**CBX5 Uncharacterized protein in Gallus gallus [A0A1D5NZ92]**

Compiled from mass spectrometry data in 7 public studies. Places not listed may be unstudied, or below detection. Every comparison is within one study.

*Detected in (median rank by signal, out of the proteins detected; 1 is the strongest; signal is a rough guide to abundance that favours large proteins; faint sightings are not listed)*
* chondrogenic micromass culture [no. 970 of 5900 (1 study)]
* DT40 cells [no. 1400 of 5100 (2 studies, 1100 to 1600)]
* bursa of Fabricius (Gallus gallus with Reticuloendotheliosis virus) [no. 1600 of 5600 (1 study)]
* midbrain [no. 1700 of 5800 (1 study)]
* brain [no. 4400 of 6300 (1 study)]

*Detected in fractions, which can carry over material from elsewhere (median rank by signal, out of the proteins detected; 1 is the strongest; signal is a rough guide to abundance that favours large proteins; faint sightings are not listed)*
* DT40 cells, chromatin [no. 820 of 4200 (1 study)]

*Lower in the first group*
* day 15 vs day 1 of chondrogenic culture [chondrogenic micromass cultures from chicken embryonic limb bud chondroprogenitor cells]: 4.3x (n=3)
* day 6 vs day 1 of chondrogenic culture [chondrogenic micromass cultures from chicken embryonic limb bud chondroprogenitor cells]: 2.6x (n=3)

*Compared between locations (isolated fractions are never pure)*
* migrasomes (collagen) vs cell body [Gallus gallus embryo cells]: 2.2x lower (n=3)
* migrasomes (trypsin) vs cell body [Gallus gallus embryo cells]: 2.4x lower (n=2)